PC 36:7

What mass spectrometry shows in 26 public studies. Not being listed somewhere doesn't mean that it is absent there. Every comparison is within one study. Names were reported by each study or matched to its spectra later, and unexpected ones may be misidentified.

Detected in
- blood plasma (Homo sapiens)	6 studies
- liver (Mus musculus)	6 studies
- blood serum (Homo sapiens)	2 studies
- sciatic nerve (Mus musculus)	2 studies
- blood plasma (Mus musculus)	2 studies
- skeletal muscle (Danio rerio)	1 study
- Huh-7 Lok cells (Homo sapiens)	1 study
- GSC 8-11 cells (Homo sapiens)	1 study
- pancreatic cyst fluid (Homo sapiens)	1 study
- dorsal root ganglion (Mus musculus)	1 study
- skeletal muscle (Mus musculus)	1 study
- kidney (Mus musculus)	1 study
- mPDAC1 cells (Mus musculus)	1 study
- pancreatic cancer cells (Mus musculus)	1 study
- blood plasma (Rattus norvegicus)	1 study
- supraspinatus muscle (Rattus norvegicus)	1 study
- distal colon (Rattus norvegicus)	1 study

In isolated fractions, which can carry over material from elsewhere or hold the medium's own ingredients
- skeletal muscle, mitochondria (Mus musculus)	1 study

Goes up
- trans vs cis unsaturated high-fat diet, in blood plasma of Ldlr-/- mice fed a high-fat diet enriched in trans unsaturated fatty acids vs blood plasma of Ldlr-/- mice fed a high-fat diet enriched in cis unsaturated fatty acids: 2.8x (n=10)
- alpha-eleostearic acid (50 uM, 24 h) vs vehicle, in RPMI, in mouse pancreatic ductal adenocarcinoma mPDAC1 cells cultured in RPMI: 66x (n=3)
- alpha-eleostearic acid (50 uM, 24 h) vs vehicle, in TIFM, in mouse pancreatic ductal adenocarcinoma mPDAC1 cells cultured in tumor interstitial fluid medium (TIFM): 260x (n=3)
- alpha-eleostearic acid (50 uM, 24 h) vs vehicle, in TIFM plus arginine, in mouse pancreatic ductal adenocarcinoma mPDAC1 cells cultured in TIFM supplemented with arginine (1.149 mM): 300x (n=3)
- tung oil-BSA vs fatty acid-free BSA, cells in RPMI, in mouse mPDAC1 pancreatic cancer cells cultured in RPMI: 28x (n=3)
- tung oil-BSA vs fatty acid-free BSA, cells in TIFM, in mouse mPDAC1 pancreatic cancer cells cultured in TIFM (tumor interstitial fluid medium): 86x (n=3)

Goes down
- high-fat diet vs control diet, at 16 weeks, in blood plasma of male C57BL/6 mice: 1.6x (n=10)